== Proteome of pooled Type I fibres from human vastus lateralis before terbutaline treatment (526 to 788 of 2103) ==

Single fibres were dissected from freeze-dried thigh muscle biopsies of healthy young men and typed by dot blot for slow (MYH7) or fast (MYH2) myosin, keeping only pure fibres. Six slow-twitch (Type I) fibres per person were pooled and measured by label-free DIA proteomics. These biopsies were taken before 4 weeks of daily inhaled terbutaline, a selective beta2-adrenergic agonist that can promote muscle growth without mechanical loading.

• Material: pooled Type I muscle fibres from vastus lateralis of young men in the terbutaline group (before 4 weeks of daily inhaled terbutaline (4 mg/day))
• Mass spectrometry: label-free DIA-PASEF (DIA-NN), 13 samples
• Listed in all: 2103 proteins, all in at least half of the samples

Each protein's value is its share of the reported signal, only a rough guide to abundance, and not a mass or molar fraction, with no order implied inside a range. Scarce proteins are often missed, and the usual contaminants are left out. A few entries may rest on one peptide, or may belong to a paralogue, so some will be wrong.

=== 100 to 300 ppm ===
gene	description
A1BG	Alpha-1B-glycoprotein
ABLIM2	Actin-binding LIM protein 2
ACADSB	Short/branched chain specific acyl-CoA dehydrogenase, mitochondrial
ACOT13	Acyl-coenzyme A thioesterase 13
ACOT9	Acyl-coenzyme A thioesterase 9, mitochondrial
ACP1	Low molecular weight phosphotyrosine protein phosphatase
ACTR1A	Alpha-centractin
ACY1	Aminoacylase-1
ADSL	Adenylosuccinate lyase
AHNAK	Neuroblast differentiation-associated protein AHNAK
AHSG	Alpha-2-HS-glycoprotein
ALDH1L1	Cytosolic 10-formyltetrahydrofolate dehydrogenase
ALDH7A1	Alpha-aminoadipic semialdehyde dehydrogenase
ANP32A	Acidic leucine-rich nuclear phosphoprotein 32 family member A
ANXA1	Annexin A1
APOA2	Apolipoprotein A-II
APOA4	Apolipoprotein A-IV
APOOL	MICOS complex subunit MIC27
ARF6	ADP-ribosylation factor 6
ATAD1	Outer mitochondrial transmembrane helix translocase
ATIC	Bifunctional purine biosynthesis protein ATIC
BLMH	Bleomycin hydrolase
BST2	Bone marrow stromal antigen 2
BZW2	eIF5-mimic protein 1
CACNB1	Voltage-dependent L-type calcium channel subunit beta-1
CACNG1	Voltage-dependent calcium channel gamma-1 subunit
CALD1	Caldesmon
CAMK2D	Calcium/calmodulin-dependent protein kinase type II subunit delta
CAND2	Cullin-associated NEDD8-dissociated protein 2
CAST	Calpastatin
CBR4	3-oxoacyl-[acyl-carrier-protein] reductase
CCT3	T-complex protein 1 subunit gamma
CCT5	T-complex protein 1 subunit epsilon
CCT6A	T-complex protein 1 subunit zeta
CDC37	Hsp90 co-chaperone Cdc37
CDC42	Cell division control protein 42 homolog
COL15A1	Collagen alpha-1(XV) chain
COPS2	COP9 signalosome complex subunit 2
COQ6	Ubiquinone biosynthesis monooxygenase COQ6, mitochondrial
COQ7	NADPH-dependent 3-demethoxyubiquinone 3-hydroxylase, mitochondrial
CORO6	Coronin-6
COX6A2	Cytochrome c oxidase subunit 6A2, mitochondrial
CPPED1	Serine/threonine-protein phosphatase CPPED1
CPT2	Carnitine O-palmitoyltransferase 2, mitochondrial
CSNK2B	Casein kinase II subunit beta
CTSD	Cathepsin D
CYB5B	Cytochrome b5 type B
CYRIB	CYFIP-related Rac1 interactor B
DCTN2	Dynactin subunit 2
DDB1	DNA damage-binding protein 1
DDX1	ATP-dependent RNA helicase DDX1
DDX17	Probable ATP-dependent RNA helicase DDX17
DDX39B	Spliceosome RNA helicase DDX39B
DIABLO	Diablo IAP-binding mitochondrial protein
DNAJB4	DnaJ homolog subfamily B member 4
DNM1L	Dynamin-1-like protein
ECHDC1	Ethylmalonyl-CoA decarboxylase
ECHDC3	Enoyl-CoA hydratase domain-containing protein 3, mitochondrial
EHD2	EH domain-containing protein 2
ELOC	Elongin-C
EPDR1	Mammalian ependymin-related protein 1
ERP29	Endoplasmic reticulum resident protein 29
FAHD1	Oxaloacetate tautomerase FAHD1, mitochondrial
FAHD2A	Oxaloacetate tautomerase FAHD2A, mitochondrial
FGB	Fibrinogen beta chain
FLNB	Filamin-B
FUNDC2	FUN14 domain-containing protein 2
FXN	Frataxin, mitochondrial
GBE1	1,4-alpha-glucan-branching enzyme
GC	Vitamin D-binding protein
GGCT	Gamma-glutamylcyclotransferase
GLOD4	Glyoxalase domain-containing protein 4
GPX1	Glutathione peroxidase 1
GRB2	Growth factor receptor-bound protein 2
H1-0	Histone H1.0
H1-2	Histone H1.2
HAGH	Hydroxyacylglutathione hydrolase, mitochondrial
HARS1	Histidine--tRNA ligase, cytoplasmic
HDGF	Hepatoma-derived growth factor
HK1	Hexokinase-1
HMGB1	High mobility group protein B1
HNRNPA3	Heterogeneous nuclear ribonucleoprotein A3
HNRNPD	Heterogeneous nuclear ribonucleoprotein D0
HNRNPM	Heterogeneous nuclear ribonucleoprotein M
HSD17B8	(3R)-3-hydroxyacyl-CoA dehydrogenase
HSP90B1	Endoplasmin
HSPG2	Basement membrane-specific heparan sulfate proteoglycan core protein
IDH3B	Isocitrate dehydrogenase [NAD] subunit beta, mitochondrial
IGKV3D-11	Immunoglobulin kappa variable 3D-11
IMPA1	Inositol monophosphatase 1
IPO5	Importin-5
ITGB1	Integrin beta-1
IVD	Isovaleryl-CoA dehydrogenase, mitochondrial
JUP	Junction plakoglobin
KNG1	Kininogen-1
KPNA4	Importin subunit alpha-3
KPNB1	Importin subunit beta-1
LACTB	Serine beta-lactamase-like protein LACTB, mitochondrial
LAMA2	Laminin subunit alpha-2
LAMB2	Laminin subunit beta-2
LMNB2	Lamin-B2
LSM2	U6 snRNA-associated Sm-like protein LSm2
MAP1LC3B2	Microtubule-associated protein 1 light chain 3 beta 2
MAP4	Microtubule-associated protein 4
MAPRE2	Microtubule-associated protein RP/EB family member 2
MAPT	Microtubule-associated protein tau
MAT2B	Methionine adenosyltransferase 2 subunit beta
MCCC2	Methylcrotonoyl-CoA carboxylase beta chain, mitochondrial
MECR	Enoyl-[acyl-carrier-protein] reductase, mitochondrial
MLIP	Muscular LMNA-interacting protein
MSRB2	Methionine-R-sulfoxide reductase B2, mitochondrial
MTAP	S-methyl-5'-thioadenosine phosphorylase
MTX2	Metaxin-2
MYH1	Myosin-1
MYH9	Myosin-9
MYL6	Myosin light polypeptide 6
NACA	Nascent polypeptide-associated complex subunit alpha, muscle-specific form
NAPA	Alpha-soluble NSF attachment protein
NARS1	Asparagine--tRNA ligase, cytoplasmic
NDUFA12	NADH dehydrogenase [ubiquinone] 1 alpha subcomplex subunit 12
NDUFB5	NADH dehydrogenase [ubiquinone] 1 beta subcomplex subunit 5, mitochondrial
NID1	Nidogen-1
NID2	Nidogen-2
NIPSNAP3B	Protein NipSnap homolog 3B
NME1	Nucleoside diphosphate kinase A
NPEPL1	Probable aminopeptidase NPEPL1
NPM1	Nucleophosmin
OCIAD1	OCIA domain-containing protein 1
OGN	Mimecan
OPA1	Dynamin-like GTPase OPA1, mitochondrial
PAM16	Mitochondrial import inner membrane translocase subunit TIM16
PCBD1	Pterin-4-alpha-carbinolamine dehydratase
PCBP1	Poly(rC)-binding protein 1
PCBP2	Poly(rC)-binding protein 2
PCCA	Propionyl-CoA carboxylase alpha chain, mitochondrial
PCCB	Propionyl-CoA carboxylase beta chain, mitochondrial
PCYOX1	Prenylcysteine oxidase 1
PCYT2	Ethanolamine-phosphate cytidylyltransferase
PDIA3	Protein disulfide-isomerase A3
PDIA6	Protein disulfide-isomerase A6
PDP1	[Pyruvate dehydrogenase [acetyl-transferring]]-phosphatase 1, mitochondrial
PERM1	PGC-1 and ERR-induced regulator in muscle protein 1
PFDN2	Prefoldin subunit 2
PGM5	Phosphoglucomutase-like protein 5
PGP	Glycerol-3-phosphate phosphatase
PGRMC2	Membrane-associated progesterone receptor component 2
PHKB	Phosphorylase b kinase regulatory subunit beta
PHKG1	Phosphorylase b kinase gamma catalytic chain, skeletal muscle/heart isoform
PIN1	Peptidyl-prolyl cis-trans isomerase NIMA-interacting 1
PLIN3	Perilipin-3
PLIN4	Perilipin-4
PLIN5	Perilipin-5
PLN	Phospholamban
PLS3	Plastin-3
PPIB	Peptidyl-prolyl cis-trans isomerase B
PPP1CB	Serine/threonine-protein phosphatase PP1-beta catalytic subunit
PPP2R2A	Serine/threonine-protein phosphatase 2A 55 kDa regulatory subunit B alpha isoform
PPP3CA	Protein phosphatase 3 catalytic subunit alpha
PPP5C	Serine/threonine-protein phosphatase 5
PRKAA2	5'-AMP-activated protein kinase catalytic subunit alpha-2
PRKACA	cAMP-dependent protein kinase catalytic subunit alpha
PRXL2A	Peroxiredoxin-like 2A
PSMA4	Proteasome subunit alpha type-4
PSMC3	26S proteasome regulatory subunit 6A
PSMC6	26S proteasome regulatory subunit 10B
PSMD11	26S proteasome non-ATPase regulatory subunit 11
PSMD13	26S proteasome non-ATPase regulatory subunit 13
PSMD8	26S proteasome non-ATPase regulatory subunit 8
PSMD9	26S proteasome non-ATPase regulatory subunit 9
PSME1	Proteasome activator complex subunit 1
PTPA	Serine/threonine-protein phosphatase 2A activator
PTRHD1	Putative peptidyl-tRNA hydrolase PTRHD1
PUDP	Pseudouridine-5'-phosphatase
PURA	Transcriptional activator protein Pur-alpha
PYGB	Glycogen phosphorylase, brain form
RAB10	Ras-related protein Rab-10
RAB5B	Ras-related protein Rab-5B
RAC1	Ras-related C3 botulinum toxin substrate 1
RALA	Ras-related protein Ral-A
RBBP7	Histone-binding protein RBBP7
RBKS	Ribokinase
RBM3	RNA-binding protein 3
RBP4	Retinol-binding protein 4
RIDA	2-iminobutanoate/2-iminopropanoate deaminase
RNH1	Ribonuclease inhibitor
RPL10A	Large ribosomal subunit protein uL1
RPL11	Large ribosomal subunit protein uL5
RPL7	Large ribosomal subunit protein uL30
RPL9	Large ribosomal subunit protein uL6
RPN1	Dolichyl-diphosphooligosaccharide--protein glycosyltransferase subunit 1
RPS12	Small ribosomal subunit protein eS12
RPS21	Small ribosomal subunit protein eS21
RPS28	Small ribosomal subunit protein eS28
RPSA	Small ribosomal subunit protein uS2
RTN4IP1	NAD(P)H oxidoreductase RTN4IP1, mitochondrial
S100A10	Protein S100-A10
SCARB2	Lysosome membrane protein 2
SCP2	Sterol carrier protein 2
SERPINA3	Alpha-1-antichymotrypsin
SERPINB6	Serpin B6
SERPINC1	Antithrombin-III
SGCB	Beta-sarcoglycan
SGCG	Gamma-sarcoglycan
SIRT5	NAD-dependent protein deacylase sirtuin-5, mitochondrial
SKP1	S-phase kinase-associated protein 1
SLC4A1	Band 3 anion transport protein
SMTNL2	Smoothelin-like protein 2
SNTA1	Alpha-1-syntrophin
SOD3	Extracellular superoxide dismutase [Cu-Zn]
SPTB	Spectrin beta chain, erythrocytic
STRAP	Serine-threonine kinase receptor-associated protein
SVIL	Supervillin
SYNCRIP	Heterogeneous nuclear ribonucleoprotein Q
SYNJ2BP	Synaptojanin-2-binding protein
SYNPO2L	Synaptopodin 2-like protein
TAF15	TATA-binding protein-associated factor 2N
TBCC	Tubulin-specific chaperone C
TFAM	Transcription factor A, mitochondrial
TIMM13	Mitochondrial import inner membrane translocase subunit Tim13
TMEM109	Voltage-gated monoatomic cation channel TMEM109
TMLHE	Trimethyllysine dioxygenase, mitochondrial
TOMM70	Mitochondrial import receptor subunit TOM70
TPP1	Tripeptidyl-peptidase 1
TPT1	Translationally-controlled tumor protein
TTR	Transthyretin
TUBA8	Tubulin alpha-8 chain
TXNDC12	Thioredoxin domain-containing protein 12
TXNDC17	Thioredoxin domain-containing protein 17
UBE2M	NEDD8-conjugating enzyme Ubc12
UNC45B	Protein unc-45 homolog B
UQCR11	Cytochrome b-c1 complex subunit 10
VCL	Vinculin
VPS26A	Vacuolar protein sorting-associated protein 26A

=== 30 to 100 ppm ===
gene	protein
ACAP1	Arf-GAP with coiled-coil, ANK repeat and PH domain-containing protein 1
ADH5	Alcohol dehydrogenase class-3
ALDH3A2	Aldehyde dehydrogenase family 3 member A2
ASS1	Argininosuccinate synthase
COL1A2	Collagen alpha-2(I) chain
CYB5A	Cytochrome b5
DAG1	Dystroglycan 1
DNAJA3	DnaJ homolog subfamily A member 3, mitochondrial
EIF3J	Eukaryotic translation initiation factor 3 subunit J
FAH	Fumarylacetoacetase
FARSB	Phenylalanine--tRNA ligase beta subunit
FDPS	Farnesyl pyrophosphate synthase
FKBP1A	Peptidyl-prolyl cis-trans isomerase FKBP1A
FTL	Ferritin light chain
GET3	ATPase GET3
GNB2	Guanine nucleotide-binding protein G(I)/G(S)/G(T) subunit beta-2
H4C1	Histone H4
HBZ	Hemoglobin subunit zeta
MAPK12	Mitogen-activated protein kinase 12
MRPL12	Large ribosomal subunit protein bL12m
NOL3	Nucleolar protein 3
PFDN1	Prefoldin subunit 1
PSMB4	Proteasome subunit beta type-4
PSMD2	26S proteasome non-ATPase regulatory subunit 2
QARS1	Glutamine--tRNA ligase
RTCB	RNA-splicing ligase RtcB homolog
SET	Protein SET
SSR1	Translocon-associated protein subunit alpha
TIMM44	Mitochondrial import inner membrane translocase subunit TIM44
TNS1	Tensin-1